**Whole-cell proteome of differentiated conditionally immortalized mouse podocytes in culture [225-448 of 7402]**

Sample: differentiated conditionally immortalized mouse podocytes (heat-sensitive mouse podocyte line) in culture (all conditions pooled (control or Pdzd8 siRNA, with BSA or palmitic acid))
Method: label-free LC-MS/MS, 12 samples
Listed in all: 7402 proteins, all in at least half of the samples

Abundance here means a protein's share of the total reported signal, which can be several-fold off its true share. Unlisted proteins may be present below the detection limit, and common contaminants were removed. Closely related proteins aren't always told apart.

225. Pgam1 – Phosphoglycerate mutase 1	0.063%
226. Prdx4 – Peroxiredoxin-4	0.063%
227. Zc2hc1a – Zinc finger C2HC domain-containing protein 1A	0.062%
228. Bst1 – ADP-ribosyl cyclase/cyclic ADP-ribose hydrolase 2	0.062%
229. Gcn1 – Stalled ribosome sensor GCN1	0.062%
230. Pafah1b1 – Platelet-activating factor acetylhydrolase IB subunit beta	0.062%
231. Rplp0 – Large ribosomal subunit protein uL10	0.062%
232. Lxn – Latexin	0.061%
233. Cavin1 – Caveolae-associated protein 1	0.061%
234. Myo6 – Unconventional myosin-VI	0.061%
235. Pdcd6ip – Programmed cell death 6-interacting protein	0.061%
236. Ddost – Dolichyl-diphosphooligosaccharide--protein glycosyltransferase 48 kDa subunit	0.061%
237. Fkbp9 – Peptidyl-prolyl cis-trans isomerase FKBP9	0.061%
238. Pcbp1 – Poly(rC)-binding protein 1	0.061%
239. Clic1 – Chloride intracellular channel protein 1	0.06%
240. Eif2s1 – Eukaryotic translation initiation factor 2 subunit 1	0.06%
241. Ctsa – Lysosomal protective protein	0.059%
242. Lrrc59 – Leucine-rich repeat-containing protein 59	0.059%
243. Ptpn11 – Tyrosine-protein phosphatase non-receptor type 11	0.059%
244. Rpl22 – Large ribosomal subunit protein eL22	0.059%
245. Cmpk1 – UMP-CMP kinase	0.059%
246. Adh7 – All-trans-retinol dehydrogenase [NAD(+)] ADH7	0.058%
247. Ccn2 – CCN family member 2	0.058%
248. Rnh1 – Ribonuclease inhibitor	0.058%
249. Cdh2 – Cadherin-2	0.058%
250. Plod2 – Procollagen-lysine,2-oxoglutarate 5-dioxygenase 2	0.058%
251. Vps35 – Vacuolar protein sorting-associated protein 35	0.057%
252. Ranbp1 – Ran-specific GTPase-activating protein	0.057%
253. Aga – N(4)-(beta-N-acetylglucosaminyl)-L-asparaginase	0.057%
254. Ddb1 – DNA damage-binding protein 1	0.057%
255. Man2b2 – Epididymis-specific alpha-mannosidase	0.057%
256. Actr2 – Actin-related protein 2	0.057%
257. Rars1 – Arginine--tRNA ligase, cytoplasmic	0.057%
258. Rps3 – Small ribosomal subunit protein uS3	0.056%
259. Hnrnpul2 – Heterogeneous nuclear ribonucleoprotein U-like protein 2	0.056%
260. Iars1 – Isoleucine--tRNA ligase, cytoplasmic	0.056%
261. Prdx2 – Peroxiredoxin-2	0.056%
262. Uggt1 – UDP-glucose:glycoprotein glucosyltransferase 1	0.056%
263. Kpnb1 – Importin subunit beta-1	0.055%
264. Tardbp – TAR DNA-binding protein 43	0.055%
265. Col4a2 – Collagen alpha-2(IV) chain	0.055%
266. Tpi1 – Triosephosphate isomerase	0.055%
267. Ap2a1 – AP-2 complex subunit alpha-1	0.055%
268. Arpc1b – Actin-related protein 2/3 complex subunit 1B	0.054%
269. Ccn1 – CCN family member 1	0.054%
270. Anxa4 – Annexin A4	0.054%
271. Capzb – F-actin-capping protein subunit beta	0.054%
272. Psmd2 – 26S proteasome non-ATPase regulatory subunit 2	0.054%
273. Prss23 – Serine protease 23	0.054%
274. Eif3a – Eukaryotic translation initiation factor 3 subunit A	0.054%
275. Ldhb – L-lactate dehydrogenase B chain	0.053%
276. Glrx3 – Glutaredoxin-3	0.053%
277. Got1 – Aspartate aminotransferase, cytoplasmic	0.053%
278. Ckap4 – Cytoskeleton-associated protein 4	0.053%
279. Aars1 – Alanine--tRNA ligase, cytoplasmic	0.053%
280. Gdi1 – Rab GDP dissociation inhibitor alpha	0.053%
281. Rps25 – Small ribosomal subunit protein eS25	0.053%
282. Dctn1 – Dynactin subunit 1	0.053%
283. Idh2 – Isocitrate dehydrogenase [NADP], mitochondrial	0.053%
284. Gusb – Beta-glucuronidase	0.052%
285. Coro1c – Coronin-1C	0.052%
286. Mvp – Major vault protein	0.052%
287. Fhl2 – Four and a half LIM domains protein 2	0.052%
288. Snrnp200 – U5 small nuclear ribonucleoprotein 200 kDa helicase	0.052%
289. Rtcb – RNA-splicing ligase RtcB homolog	0.052%
290. Cap1 – Adenylyl cyclase-associated protein 1	0.052%
291. Uso1 – General vesicular transport factor p115	0.051%
292. Ap2b1 – AP-2 complex subunit beta	0.051%
293. Hadhb – Trifunctional enzyme subunit beta, mitochondrial	0.051%
294. Hnrnpl – Heterogeneous nuclear ribonucleoprotein L	0.051%
295. Copb2 – Coatomer subunit beta'	0.051%
296. Dstn – Destrin	0.051%
297. Pdia6 – Protein disulfide-isomerase A6	0.051%
298. Npm1 – Nucleophosmin	0.051%
299. Hnrnpc – Heterogeneous nuclear ribonucleoproteins C1/C2	0.05%
300. Lpp – Lipoma-preferred partner homolog	0.05%
301. Clta – Clathrin light chain A	0.05%
302. Eef1d – Elongation factor 1-delta	0.05%
303. Set – Protein SET	0.05%
304. Dpp7 – Dipeptidyl peptidase 2	0.049%
305. Gstm1 – Glutathione S-transferase Mu 1	0.049%
306. Ccdc80 – Coiled-coil domain-containing protein 80	0.049%
307. Pgm1 – Phosphoglucomutase-1	0.049%
308. Txnrd1 – Thioredoxin reductase 1, cytoplasmic	0.049%
309. Synpo – Synaptopodin	0.049%
310. Pakap – PALM2-AKAP2 fusion protein	0.048%
311. Rbm3 – RNA-binding protein 3	0.048%
312. Pacsin2 – Protein kinase C and casein kinase substrate in neurons protein 2	0.048%
313. Lama5 – Laminin subunit alpha-5	0.048%
314. Tln2 – Talin-2	0.048%
315. Prdx5 – Peroxiredoxin-5, mitochondrial	0.048%
316. Rpl7 – Large ribosomal subunit protein uL30	0.048%
317. Nars1 – Asparagine--tRNA ligase, cytoplasmic	0.048%
318. Carhsp1 – Calcium-regulated heat stable protein 1	0.048%
319. Vat1 – Synaptic vesicle membrane protein VAT-1 homolog	0.047%
320. Acadvl – Very long-chain specific acyl-CoA dehydrogenase, mitochondrial	0.047%
321. Myo18a – Unconventional myosin-XVIIIa	0.047%
322. Fermt2 – Fermitin family homolog 2	0.047%
323. Eif4a1 – Eukaryotic initiation factor 4A-I	0.047%
324. Glg1 – Golgi apparatus protein 1	0.047%
325. Atp1b1 – Sodium/potassium-transporting ATPase subunit beta-1	0.047%
326. Ptpn13 – Tyrosine-protein phosphatase non-receptor type 13	0.046%
327. Eif2s2 – Eukaryotic translation initiation factor 2 subunit 2	0.046%
328. Arcn1 – Coatomer subunit delta	0.046%
329. Rab7a – Ras-related protein Rab-7a	0.046%
330. Irgm1 – Immunity-related GTPase family M protein 1	0.046%
331. Matr3 – Matrin-3	0.046%
332. Cct7 – T-complex protein 1 subunit eta	0.046%
333. Usp5 – Ubiquitin carboxyl-terminal hydrolase 5	0.046%
334. Eif3b – Eukaryotic translation initiation factor 3 subunit B	0.046%
335. Ddx5 – Probable ATP-dependent RNA helicase DDX5	0.046%
336. Gpc1 – Glypican-1	0.046%
337. Nedd4 – E3 ubiquitin-protein ligase NEDD4	0.046%
338. Phldb2 – Pleckstrin homology-like domain family B member 2	0.046%
339. Pttg1ip – Pituitary tumor-transforming gene 1 protein-interacting protein	0.046%
340. Aldh7a1 – Alpha-aminoadipic semialdehyde dehydrogenase	0.045%
341. Dars1 – Aspartate--tRNA ligase, cytoplasmic	0.045%
342. Cct4 – T-complex protein 1 subunit delta	0.045%
343. Ilk – Scaffold protein ILK	0.045%
344. Ywhah – 14-3-3 protein eta	0.045%
345. Tpm3-rs7 – Tropomyosin 3, related sequence 7	0.045%
346. Farp1 – FERM, ARHGEF and pleckstrin domain-containing protein 1	0.044%
347. Tjp1 – Tight junction protein 1	0.044%
348. Epb41l3 – Band 4.1-like protein 3	0.044%
349. Eif4g1 – Eukaryotic translation initiation factor 4 gamma 1	0.044%
350. Etf1 – Eukaryotic peptide chain release factor subunit 1	0.044%
351. Sec31a – Protein transport protein Sec31A	0.044%
352. Lima1 – LIM domain and actin-binding protein 1	0.044%
353. Ube2l3 – Ubiquitin-conjugating enzyme E2 L3	0.044%
354. Itga1 – Integrin alpha-1	0.044%
355. Txnl1 – Thioredoxin-like protein 1	0.043%
356. Cars1 – Cysteine--tRNA ligase, cytoplasmic	0.043%
357. Pak2 – Serine/threonine-protein kinase PAK 2	0.043%
358. Ptk7 – Inactive tyrosine-protein kinase 7	0.043%
359. Ehd4 – EH domain-containing protein 4	0.043%
360. Fubp1 – Far upstream element-binding protein 1	0.043%
361. Ptges3 – Prostaglandin E synthase 3	0.043%
362. Esd – S-formylglutathione hydrolase	0.043%
363. Srsf3 – Serine/arginine-rich splicing factor 3	0.043%
364. Man2b1 – Lysosomal alpha-mannosidase	0.043%
365. Ppib – Peptidyl-prolyl cis-trans isomerase B	0.043%
366. Emd – Emerin	0.042%
367. Impa1 – Inositol monophosphatase 1	0.042%
368. Plat – Tissue-type plasminogen activator	0.042%
369. Lman1 – Protein ERGIC-53	0.042%
370. Vars1 – Valine--tRNA ligase	0.042%
371. Dync1li2 – Cytoplasmic dynein 1 light intermediate chain 2	0.042%
372. Rpl17 – Large ribosomal subunit protein uL22	0.042%
373. Ppid – Peptidyl-prolyl cis-trans isomerase D	0.041%
374. Ktn1 – Kinectin	0.041%
375. Sorbs2 – Sorbin and SH3 domain-containing protein 2	0.041%
376. Prmt1 – Protein arginine N-methyltransferase 1	0.041%
377. Epha2 – Ephrin type-A receptor 2	0.041%
378. Psmc2 – 26S proteasome regulatory subunit 7	0.041%
379. Psmd1 – 26S proteasome non-ATPase regulatory subunit 1	0.041%
380. Gmps – GMP synthase [glutamine-hydrolyzing]	0.041%
381. Immt – MICOS complex subunit Mic60	0.041%
382. Ywhaq – 14-3-3 protein theta	0.041%
383. Khsrp – Far upstream element-binding protein 2	0.041%
384. Cad – Multifunctional protein CAD	0.041%
385. Asah1 – Acid ceramidase	0.041%
386. H2bc7 – Histone H2B type 1-F/J/L	0.041%
387. Eif3c – Eukaryotic translation initiation factor 3 subunit C	0.04%
388. Pfn2 – Profilin-2	0.04%
389. Atp5f1b – ATP synthase F(1) complex catalytic subunit beta, mitochondrial	0.04%
390. Psma3 – Proteasome subunit alpha type-3	0.04%
391. Cat – Catalase	0.04%
392. Myef2 – Myelin expression factor 2	0.04%
393. Ergic1 – Endoplasmic reticulum-Golgi intermediate compartment protein 1	0.04%
394. Rplp2 – Large ribosomal subunit protein P2	0.04%
395. Snx2 – Sorting nexin-2	0.04%
396. Psmc3 – 26S proteasome regulatory subunit 6A	0.04%
397. Tufm – Elongation factor Tu, mitochondrial	0.04%
398. App – Amyloid-beta precursor protein	0.039%
399. Rpl27a – Large ribosomal subunit protein uL15	0.039%
400. Sdha – Succinate dehydrogenase [ubiquinone] flavoprotein subunit, mitochondrial	0.039%
401. Atic – Bifunctional purine biosynthesis protein ATIC	0.039%
402. Ilf3 – Interleukin enhancer-binding factor 3	0.039%
403. Egfr – Epidermal growth factor receptor	0.039%
404. Txndc5 – Thioredoxin domain-containing protein 5	0.039%
405. Nceh1 – Neutral cholesterol ester hydrolase 1	0.039%
406. Ap2a2 – AP-2 complex subunit alpha-2	0.039%
407. Col12a1 – Collagen alpha-1(XII) chain	0.038%
408. Prpf8 – Pre-mRNA-processing-splicing factor 8	0.038%
409. Psmd3 – 26S proteasome non-ATPase regulatory subunit 3	0.038%
410. Dpp3 – Dipeptidyl peptidase 3	0.038%
411. Galnt2 – Polypeptide N-acetylgalactosaminyltransferase 2	0.038%
412. Nomo1 – BOS complex subunit NOMO1	0.038%
413. Cyb5r3 – NADH-cytochrome b5 reductase 3	0.037%
414. Pc – Pyruvate carboxylase, mitochondrial	0.037%
415. Upf1 – Regulator of nonsense transcripts 1	0.037%
416. Lars1 – Leucine--tRNA ligase, cytoplasmic	0.037%
417. Cct5 – T-complex protein 1 subunit epsilon	0.037%
418. Ubr4 – E3 ubiquitin-protein ligase UBR4	0.037%
419. Psma4 – Proteasome subunit alpha type-4	0.037%
420. Nudc – Nuclear migration protein nudC	0.037%
421. G3bp1 – Ras GTPase-activating protein-binding protein 1	0.036%
422. Hnrnpd – Heterogeneous nuclear ribonucleoprotein D0	0.036%
423. Apex1 – DNA repair nuclease/redox regulator APEX1	0.036%
424. Me1 – NADP-dependent malic enzyme	0.036%
425. Rpl5 – Large ribosomal subunit protein uL18	0.036%
426. Rpsa – Small ribosomal subunit protein uS2	0.036%
427. Usp9x – Ubiquitin carboxyl-terminal hydrolase 9X	0.036%
428. Pa2g4 – Proliferation-associated protein 2G4	0.036%
429. Etfb – Electron transfer flavoprotein subunit beta	0.036%
430. Cct6a – T-complex protein 1 subunit zeta	0.036%
431. Igfbp7 – Insulin-like growth factor-binding protein 7	0.036%
432. Pdap1 – 28 kDa heat- and acid-stable phosphoprotein	0.036%
433. Rcn1 – Reticulocalbin-1	0.036%
434. Marcks – Myristoylated alanine-rich C-kinase substrate	0.036%
435. Slc3a2 – Amino acid transporter heavy chain SLC3A2	0.036%
436. Yars1 – Tyrosine--tRNA ligase, cytoplasmic	0.036%
437. Aacs – Acetoacetyl-CoA synthetase	0.036%
438. Ddx17 – Probable ATP-dependent RNA helicase DDX17	0.035%
439. Tmtc3 – Protein O-mannosyl-transferase TMTC3	0.035%
440. Serpinb6 – Serpin B6	0.035%
441. Col8a1 – Collagen alpha-1(VIII) chain	0.035%
442. Trpv4 – Transient receptor potential cation channel subfamily V member 4	0.035%
443. Dst – Dystonin	0.035%
444. Atp2a2 – Sarcoplasmic/endoplasmic reticulum calcium ATPase 2	0.035%
445. Ddah1 – N(G),N(G)-dimethylarginine dimethylaminohydrolase 1	0.035%
446. Ptpn23 – Tyrosine-protein phosphatase non-receptor type 23	0.035%
447. Eea1 – Early endosome antigen 1	0.035%
448. Cdc42 – Cell division control protein 42 homolog	0.035%